# A0A3Q7ILY0 Fructose-bisphosphate aldolase in Solanum lycopersicum

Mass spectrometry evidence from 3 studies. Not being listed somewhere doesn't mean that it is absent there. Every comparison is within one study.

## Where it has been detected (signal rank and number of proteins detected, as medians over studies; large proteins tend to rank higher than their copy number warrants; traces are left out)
* stamen; no. 180 of 2100 (1 study)
* leaf; no. 660 of 2100 (1 study)

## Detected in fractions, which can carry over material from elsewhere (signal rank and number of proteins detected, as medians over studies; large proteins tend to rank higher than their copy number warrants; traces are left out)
* phloem exudate; no. 470 of 1900 (1 study)